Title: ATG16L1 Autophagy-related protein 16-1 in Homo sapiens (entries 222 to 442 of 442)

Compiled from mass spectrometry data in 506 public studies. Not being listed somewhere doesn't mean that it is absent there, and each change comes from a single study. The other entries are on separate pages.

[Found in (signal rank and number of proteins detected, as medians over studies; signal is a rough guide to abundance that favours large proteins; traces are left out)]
- Caco-2 cells (Homo sapiens with Severe acute respiratory syndrome coronavirus 2); no. 3200 of 5200 (3 studies, 3000 to 3400)
- BLM cells; no. 3900 of 7700 (1 study)
- peripheral blood mononuclear cells; no. 3500 of 6300 (3 studies, 3200 to 4600)
- induced pluripotent stem cells; no. 3900 of 7800 (10 studies, middle half 3200 to 4600)
- kidney cortex; no. 3500 of 6200 (1 study)
- HEK293T cells (Homo sapiens with Severe acute respiratory syndrome coronavirus 2); no. 3200 of 5200 (1 study)
- colorectal tumor; no. 4000 of 8000 (2 studies, 3900 to 4100)
- AsPC-1 cells; no. 3700 of 6700 (1 study)
- umbilical vein endothelial cells; no. 3300 of 5500 (2 studies, 3100 to 3600)
- lentoid bodies; no. 4200 of 8700 (1 study)
- Merkel cell carcinoma xenograft tumor (Homo sapiens with Mus musculus); no. 4600 of 11000 (1 study)
- breast tumor; no. 3400 of 5800 (2 studies, 3100 to 3800)
- HEK293 cells; no. 3800 of 7100 (26 studies, middle half 3000 to 4300)
- Flp-In 293 cells; no. 3900 of 7700 (1 study)
- temporal cortex; no. 2900 of 4300 (1 study)
- A431 cells; no. 4000 of 8000 (2 studies)
- iPSC-derived cardiac cells; no. 3700 of 6800 (1 study)
- 143B cells; no. 3000 of 4500 (1 study)
- OECM-1 cells; no. 3700 of 6700 (1 study)
- stem cell-derived cerebral organoids; no. 3400 of 5600 (1 study)
- U937 cells; no. 3900 of 7300 (1 study)
- pluripotent stem cells; no. 3400 of 5600 (1 study)
- A549 cells (Homo sapiens with Human adenovirus C serotype 5); no. 3400 of 5600 (1 study)
- K562 cells; no. 3800 of 7000 (14 studies, middle half 3200 to 4600)
- H4 cells; no. 3300 of 5100 (1 study)
- hepatic stellate cells; no. 3700 of 6400 (1 study)
- iPSC-derived microglia; no. 3700 of 6700 (2 studies, 3700 to 3800)
- MV4-11 cells; no. 4200 of 8400 (2 studies, 3900 to 4500)
- iPSC-derived astrocytes; no. 3800 of 6900 (2 studies, 3600 to 4000)
- skin organoid epidermis; no. 3900 of 7100 (1 study)
- iPSC-derived myoblasts; no. 3500 of 5700 (1 study)
- melanoma; no. 4000 of 7400 (2 studies)
- endothelial colony forming cells; no. 4200 of 8300 (1 study)
- dermal fibroblasts; no. 3500 of 5700 (4 studies, 3100 to 3500)
- RKO cells; no. 3900 of 7100 (4 studies, 2200 to 4500)
- KBM-7 cells; no. 4000 of 7500 (1 study)
- colon goblet cells; no. 3800 of 6800 (1 study)
- tumor pericytes; no. 3500 of 5600 (1 study)
- ARPE-19 cells; no. 4200 of 8300 (1 study)
- bone marrow mesenchymal stromal cells; no. 3600 of 5800 (1 study)
- cortical organoids; no. 3600 of 6100 (1 study)
- MDA-MB-231-LM2 cells; no. 3500 of 5600 (1 study)
- OE33 cells; no. 3400 of 5500 (1 study)
- synovial fibroblasts; no. 3600 of 6000 (1 study)
- telencephalic organoids; no. 3600 of 5900 (1 study)
- H441 cells; no. 4100 of 7700 (2 studies, 3600 to 4600)
- T-REx-293 cells; no. 4400 of 8900 (1 study)
- cerebral cortex; no. 3700 of 6200 (2 studies, 3200 to 4200)
- lung microvascular endothelial cells; no. 3200 of 4600 (1 study)
- A375 cells; no. 3700 of 6200 (8 studies, middle half 2600 to 4000)
- neutrophils; no. 3300 of 5000 (1 study)
- differentiated neural progenitor cells; no. 3600 of 5900 (1 study)
- transplanted colon organoids; no. 3900 of 6700 (1 study)
- SK-N-SH cells (Homo sapiens with Severe acute respiratory syndrome coronavirus 2); no. 3200 of 4600 (1 study)
- pancreatic islets; no. 3600 of 5800 (2 studies, 3100 to 4100)
- cultured cancer cells; no. 4400 of 8300 (1 study)
- kidney tubulointerstitium; no. 4000 of 6800 (1 study)
- AML cells; no. 3800 of 6200 (2 studies, 3400 to 4100)
- LNCaP cells; no. 4500 of 8800 (1 study)
- sperm; no. 3400 of 5000 (3 studies, 2000 to 4000)
- liver; no. 3600 of 5600 (3 studies, 3500 to 4800)
- OVCAR-3 cells; no. 4500 of 8700 (2 studies, 3900 to 5100)
- colon organoids; no. 4200 of 7500 (1 study)
- SCaBER cells; no. 3600 of 5400 (1 study)
- lymphoma cell lines; no. 4600 of 9100 (1 study)
- BJ-5ta cells; no. 3900 of 6400 (1 study)
- A549 cells (Homo sapiens with Influenza B virus); no. 3500 of 5300 (1 study)
- Jurkat cells; no. 4100 of 7100 (8 studies, middle half 3600 to 4400)
- HUVEC; no. 4600 of 8900 (2 studies, 3800 to 5400)
- medulloblastoma tumor; no. 4500 of 8300 (1 study)
- H460 cells; no. 4000 of 6500 (1 study)
- iPSC-derived cardiomyocytes; no. 4000 of 6500 (3 studies, 3900 to 6800)
- SK-N-BE(2) cells; no. 4000 of 6800 (2 studies, 4000 to 4100)
- MOLT-4 cells; no. 3500 of 5000 (1 study)
- bone marrow plasma cells; no. 3800 of 5900 (1 study)
- skull; no. 3500 of 5100 (1 study)
- liver metastasis; no. 4200 of 7000 (1 study)
- double-positive cells; no. 3800 of 5800 (1 study)
- naive T cells; no. 3700 of 5400 (1 study)
- HMy2.C1R cells; no. 4400 of 7700 (1 study)
- TEX cells; no. 4100 of 6800 (1 study)
- Ewing sarcoma xenograft tumors (Homo sapiens with Mus musculus); no. 3800 of 5600 (1 study)
- ovarian tumor; no. 4500 of 8100 (2 studies, 4100 to 5000)
- induced neurons; no. 4400 of 7600 (3 studies, 4100 to 4900)
- HEK293 Flp-In cells; no. 4600 of 8400 (1 study)
- HCT-15 cells; no. 3700 of 5400 (1 study)
- MM6 cells; no. 3900 of 5900 (1 study)
- fibroblasts (Homo sapiens with Human betaherpesvirus 5); no. 4200 of 6900 (1 study)
- VL-17A cells; no. 4000 of 6100 (1 study)
- jejunal enteroids; no. 4200 of 6700 (1 study)
- medulloblastoma; no. 4500 of 7700 (2 studies, 4400 to 4500)
- liver sinusoidal endothelial cells; no. 4200 of 6800 (1 study)
- SW1990 cells; no. 4300 of 7000 (1 study)
- blastocyst; no. 3900 of 5800 (1 study)
- glioblastoma cells; no. 4800 of 8700 (2 studies, 4700 to 4800)
- SK-MEL-147 cells; no. 4600 of 8000 (1 study)
- low-grade serous ovarian carcinoma cell lines; no. 3800 of 5500 (1 study)
- MEG-01 cells; no. 4400 of 7300 (2 studies, 3800 to 5000)
- BE(2)-C cells; no. 4500 of 7400 (1 study)
- KM12 cells; no. 4200 of 6700 (1 study)
- neurons; no. 3900 of 5800 (1 study)
- thoracic aorta; no. 4300 of 6800 (1 study)
- NCI-H660 cells; no. 5100 of 9500 (1 study)
- neural progenitor cells; no. 4400 of 7300 (3 studies, 1200 to 4800)
- Huh7 cells (Homo sapiens with Severe acute respiratory syndrome coronavirus 2); no. 4500 of 7600 (1 study)
- OV231 cells; no. 4400 of 7200 (1 study)
- gastric cancer cell lines; no. 4500 of 7500 (1 study)
- IMR-90 cells; no. 4600 of 7500 (1 study)
- 293T cells (Homo sapiens with Severe acute respiratory syndrome coronavirus 2); no. 4600 of 7600 (1 study)
- NCI-H929 cells; no. 4900 of 8500 (1 study)
- exocrine pancreas parenchyma; no. 4100 of 5900 (1 study)
- 293T cells; no. 4700 of 7600 (1 study)
- NALM-6 cells; no. 4900 of 8100 (1 study)
- Ramos cells; no. 4500 of 6800 (1 study)
- blood outgrowth endothelial cells; no. 5000 of 8300 (1 study)
- RC-K8 cells; no. 4800 of 7800 (1 study)
- U1 cells (Homo sapiens with Human immunodeficiency virus 1); no. 4400 of 6400 (1 study)
- JJN-3 cells; no. 5100 of 8400 (1 study)
- retinal pigment epithelium; no. 4700 of 7100 (1 study)
- cardiac endothelial cells; no. 5100 of 8400 (1 study)
- iPSC-derived endothelial cells; no. 4600 of 6700 (1 study)
- organotypic epidermis; no. 4600 of 6700 (1 study)
- aortic endothelial cells; no. 5200 of 8600 (1 study)
- prostate cancer organoids; no. 4700 of 7100 (1 study)
- exocrine pancreas; no. 4600 of 6700 (1 study)
- liver endothelial cells; no. 5200 of 8400 (1 study)
- SU.86.86 cells; no. 5000 of 7900 (1 study)
- iPSC-derived macrophages; no. 5400 of 9100 (1 study)
- LNCaP AI cells; no. 4700 of 6700 (1 study)
- pancreatic neuroendocrine neoplasm; no. 4800 of 7000 (1 study)
- lung endothelial cells; no. 5300 of 8500 (1 study)
- kidney endothelial cells; no. 5500 of 8500 (1 study)
- brain endothelial cells; no. 5500 of 8500 (1 study)
- T-ALL cells; no. 5200 of 7500 (1 study)
- iPSC-derived dopaminergic neurons; no. 5600 of 8800 (1 study)
- neural stem cells; no. 5600 of 8400 (2 studies, 4400 to 6700)
- MEL202 R625G-DEG cells; no. 5500 of 7900 (1 study)
- Flp-In T-REx 293 cells; no. 5600 of 8300 (1 study)

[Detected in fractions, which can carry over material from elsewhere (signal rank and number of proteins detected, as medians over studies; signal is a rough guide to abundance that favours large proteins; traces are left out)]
- fibroblasts, cytosol; no. 1500 of 6100 (1 study)
- fibroblasts, cytosol (Homo sapiens with Murine respirovirus); no. 1500 of 5900 (1 study)

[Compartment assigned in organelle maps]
- cytosol; U2OS cells, NCI-H727 cells, HEK293 cells, SGBS preadipocytes

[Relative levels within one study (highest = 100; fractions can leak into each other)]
- thyroid cancer cells 100, soft tissue cancer cell lines 69, pleura cancer cell lines 69, autonomic ganglia cancer cell lines 67, down to prostate cancer cell lines 37
- HCC1419 cells 100, BT-20 cells 91, HCC38 cells 77, MDA-MB-157 cells 64, down to T47D cells 46
- RPMI-7951 cells 100, SK-MEL-3 cells 84, A375 cells 60, G-361 cells 58, down to SH-4 cells 29
- TALL-104 cells 100, CCRF-HSB-2 cells 57, COG-LL-394h cells 56, CCRF-SB cells 56, down to MHH-CALL-3 cells 35
- COR-L24 cells 100, SU.86.86 cells 33, TT cells 26, KYSE-270 cells 7
- SNU-182 cells 100, HuH-6 cells 71, Huh7 cells 62, Hep3B cells 50, down to SNU-387 cells 20
- SK-MEL-2 cells 100, MCF7 cells 85, NCI-H1975 cells 84, NCI-H2030 cells 73, down to Jurkat cells 40
- PANC-1 cells 100, MIA PaCa-2 cells 65, HPAC cells 49, AsPC-1 cells 41, down to Panc 10.05 cells 13
- SNU-182 cells 100, Huh-6 cells 71, Huh7 cells 63, Hep3B cells 50, down to PH5CH-LTm cells 16
- SK-OV-3 cells 100, IGROV1 cells 53, KURAMOCHI cells 45, NIH:OVCAR-3 cells 44, down to OVSAHO cells 28
- fractions of MDA-MB-231 cells: small extracellular vesicles 100, motile vesicles 45, blebbisomes 43, large extracellular vesicles 38

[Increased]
- RTCB knockout vs non-targeting control, both pre-treated with interferon alpha — human A549 lung adenocarcinoma cells pre-treated with interferon alpha — 2-fold (n=4)
- SARS-CoV-2 infection (24 h) vs mock — human Calu-3 cells — 1.5-fold (n=3)
- 5 µM FRB44 vs untreated — patient-derived GNS166 glioma stem cells cultured as adherent neural stem cell cultures — 1.7-fold (n=4)
- 5 µM FRB56 vs untreated — patient-derived GNS166 glioma stem cells cultured as adherent neural stem cell cultures — 1.7-fold (n=4)
- induced hepatocytes vs iPSCs, both control — induced hepatocytes differentiated from human iPSCs in culture vs human induced pluripotent stem cells — 1.5-fold (n=5)
- iPSC 201B7 vs parental dermal fibroblasts — human induced pluripotent stem cells 201B7 vs human dermal fibroblasts HDF1388 in culture — 1.8-fold (n=3)
- day 21 of differentiation vs day 0 iPSCs — human Ff-I01 iPSCs differentiated into hepatocyte-like cells in 2D culture — 1.6-fold (n=3)
- MYLIP knockdown vs non-targeting control — lysosomes isolated by Lyso-IP from human K562 CRISPRi cells (total lysosomal extract) — 1.4-fold (n=3)
- ATP6V1E1 knockdown vs non-targeting control — lysosomes isolated by Lyso-IP from human K562 CRISPRi cells (total lysosomal extract) — 2-fold (n=3)
- 10-fold excess cysteine vs complete medium (24 h) — human K562 cells — 1.6-fold (n=4)
- radioresistant vs parental (radiosensitive) — human MDA-MB-231 triple-negative breast cancer cells — 2.9-fold (n=3)
- PC3 prostate cancer cells vs benign RWPE-1 cells, both in MEM — human PC3 prostate cancer cells vs human RWPE-1 benign prostate epithelial cells — 1.5-fold (n=3)
- MZ1-resistant vs parental — human SUM159 breast cancer cells — 1.9-fold (n=4)
- PMA-differentiated M0 macrophages vs undifferentiated THP-1 monocytes — PMA-differentiated human THP-1 macrophages vs human THP-1 cells — 1.6-fold (n=3)
- CPSF6 knockdown vs non-silencing control, both at 39 °C — human U-2 OS osteosarcoma cells — quantified only in CPSF6 KD 39 °C (n=4)
- 1 nM R1881 for 28 h vs DMSO — human VCaP prostate cancer cells after 2 days in hormone-deprived medium — 1.5-fold (n=3)

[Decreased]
- PR8 virus with NS1 F103/M106 infection vs mock — human A549 cells — 1.6-fold (n=6)
- EBV infection (4 days) vs uninfected — primary B cells isolated from human peripheral blood and cultured — 1.3-fold (n=3)
- EBV infection (7 days) vs uninfected — primary B cells isolated from human peripheral blood and cultured — 1.3-fold (n=3)
- EBV infection (14 days) vs uninfected — primary B cells isolated from human peripheral blood and cultured — 1.3-fold (n=3)
- ATG12 knockout vs wild type — day-12 induced neurons derived from human H9 embryonic stem cells — 2.4-fold (n=4)
- ATG12 knockout vs wild type — human H9 embryonic stem cell-derived induced neurons at day 20 of differentiation — 3.1-fold (n=4)
- day 60 vs day 5 of maturation, cTnC D65A mutant — human iPSC-derived cardiomyocytes — 2.1-fold (n=3)
- day 5 vs day 3 of doxycycline-induced NGN3 differentiation — human NGN3-inducible iPSC-derived neurons (NGN3m line) differentiated in culture — quantified only in Day 3 (n=3)
- HSV-1 (MOI 1, 5 days) vs mock infection — human iPSC-derived (KOLF2.1J) neurons differentiated for 21 days — 1.5-fold (n=3)
- day 7 of differentiation vs day 0 iPSCs — human Ff-I01 iPSCs differentiated into hepatocyte-like cells in 2D culture — 1.6-fold (n=3)
- day 11 of differentiation vs day 0 iPSCs — human Ff-I01 iPSCs differentiated into hepatocyte-like cells in 2D culture — 1.3-fold (n=3)
- apical-out suspension culture vs Matrigel culture, both in differentiation medium for 6 days — human jejunal enteroids derived from adult stem cells — 2-fold (n=4)
- palbociclib (7 days) vs DMSO — serum-free culture medium of human MDA-MB-231 breast cancer cells — 1.3-fold (n=3)
- Semliki Forest virus infection vs mock — human THP-1 cells — 1.7-fold (n=4)
- temozolomide for 6 days vs untreated — human U251 glioblastoma cells under continuous temozolomide treatment — 1.7-fold (n=5)
- TA shRNA knockdown vs no knockdown, both with doxycycline for 9 days — human WaGa Merkel cell carcinoma cells — quantified only in control (n=3)

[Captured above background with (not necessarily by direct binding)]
- N-terminally tagged FIP200 proximity labeling vs HA-miniTURBO-GFP — miniTURBO proximity-labeling pull-downs from human cells stably expressing HA-miniTURBO constructs — 5.4-fold (n=3)
- GFP-FIP200 pull-down vs GFP alone, complete medium — GFP-Trap pull-downs from doxycycline-induced human Flp-In T-REx 293 cells — 49-fold (n=3)
- GFP-FIP200 pull-down vs GFP alone, EBSS starvation for 2 h — GFP-Trap pull-downs from doxycycline-induced human Flp-In T-REx 293 cells — 68-fold (n=3)
- FLAG-GABARAPL1 pull-down vs control — anti-FLAG pull-downs from human HEK293T cells — quantified only in GABARAPL1 WT (n=2)
- GFP-GABARAPL2 pull-down vs GFP-3xFLAG alone — anti-GFP pull-downs from human MCF-7 cells expressing doxycycline-induced GFP-tagged proteins — quantified only in GABARAPL2 (n=4)
- GFP-LC3B pull-down vs GFP-3xFLAG alone — anti-GFP pull-downs from human MCF-7 cells expressing doxycycline-induced GFP-tagged proteins — quantified only in LC3B (n=4)
- endocytosed biotinylated capture vs control capture, hypoxia — streptavidin pull-downs from patient-derived glioblastoma culture U3047MG — quantified only in Endocytosed hypoxia (n=3)

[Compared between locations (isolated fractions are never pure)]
- late vs early endosomes, infected without amphotericin B — Homo sapiens A549 cells — 1.6-fold higher (n=3)
- nucleus vs cytosol, resting cells — Homo sapiens CD4+ T cells — 4.3-fold lower (n=3)
- membrane/organelle fraction vs cytosol, resting cells — Homo sapiens CD4+ T cells — 2.7-fold lower (n=3)
- fibroblasts vs iPSCs — Homo sapiens — 1.4-fold higher (n=3)
- hepatic stellate cells vs hepatocytes — Homo sapiens — 4.4-fold higher (n=3)
- KURAMOCHI vs OVSAHO cells — Homo sapiens — 1.6-fold higher (n=6)
- MoVes vs small EVs — extracellular vesicles from human MDA-MB-231 breast cancer cells — 2.1-fold lower (n=3)

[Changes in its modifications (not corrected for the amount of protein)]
- S255 phosphorylation (Q676U5): cisplatin for 24 h vs untreated, V5 control cells — human OVCAR5 ovarian cancer cells — 2.7-fold higher (n=4)
- S255 phosphorylation (Q676U5): cisplatin for 24 h vs untreated, V5-CT45 cells — human OVCAR5 ovarian cancer cells — 1.9-fold higher (n=4)
- S269 phosphorylation (Q676U5): CRP-XL (10 µg/ml, 5 min) vs resting — washed blood platelets from healthy adult volunteers — 1.9-fold higher (n=5)
- S269 phosphorylation (Q676U5): 10% serum (10 min) vs untreated — human cardiac myocytes (HCM) in culture — 1.7-fold lower (n=4)
- S269 phosphorylation (Q676U5): 10% serum (10 min) vs untreated — human HaCaT cells — 1.7-fold higher (n=4)
- S269 phosphorylation (Q676U5): USP7 inhibitor (2 h) vs untreated — human retinal pigment epithelial cells — 1.4-fold higher (n=3)
- S269 phosphorylation (Q676U5): okadaic acid vs untreated — human retinal pigment epithelial cells — 1.3-fold higher (n=3)
- S278 phosphorylation (Q676U5): 10% serum (10 min) vs untreated — human cardiac myocytes (HCM) in culture — 3.5-fold lower (n=4)
- S278 phosphorylation (Q676U5): 10% serum (10 min) vs untreated — human ML-1 cells — 4.1-fold lower (n=4)
- S278 phosphorylation (Q676U5): okadaic acid vs untreated — human retinal pigment epithelial cells — 2.7-fold higher (n=3)
- S287 phosphorylation (Q676U5): SARS-CoV-2 infection (24 h) vs mock — human A549-ACE2 cells — 1.7-fold higher (n=3)
- S287 phosphorylation (Q676U5): 10% serum (10 min) vs untreated — human DLD-1 cells — 3.4-fold higher (n=4)
- S287 phosphorylation (Q676U5): MRTX1257 (72 h) vs DMSO — human NCI-H358 lung cancer cells — 1.4-fold lower (n=4)
- S287 phosphorylation (Q676U5): 10% serum (10 min) vs untreated — human HepG2 cells — 2-fold higher (n=4)
- S287 phosphorylation (Q676U5): monkeypox virus infection (12 h) vs mock — human foreskin fibroblast HFF-1 cells — 2.9-fold higher (n=5)
- S287 phosphorylation (Q676U5): monkeypox virus infection (24 h) vs mock — human foreskin fibroblast HFF-1 cells — 2.2-fold higher (n=5)
- S287 phosphorylation (Q676U5): long-term estrogen-deprived (LTED) vs parental, both serum-starved and unstimulated — human MCF7 breast cancer cells — 5.7-fold higher (n=3)
- S287 phosphorylation (Q676U5): 10% serum (10 min) vs untreated — human MIA PaCa-2 cells — 1.7-fold higher (n=4)
- S287 phosphorylation (Q676U5): 10% serum (10 min) vs untreated — human ML-1 cells — 1.8-fold higher (n=4)
- S287 phosphorylation (Q676U5): cisplatin for 24 h vs untreated, V5-CT45 cells — human OVCAR5 ovarian cancer cells — 1.7-fold lower (n=4)
- S287 phosphorylation (Q676U5): SCF (8 min) vs untreated — human skin-derived mast cells cultured from skin — 4.2-fold higher (n=3)
- S289 and/or S290 phosphorylation (Q676U5): long-term estrogen-deprived (LTED) vs parental, both serum-starved and unstimulated — human MCF7 breast cancer cells — 6.6-fold higher (n=3)
- S289 and/or S290 phosphorylation (Q676U5): tamoxifen-resistant (TAMR) vs parental, both serum-starved and unstimulated — human MCF7 breast cancer cells — 5.2-fold higher (n=3)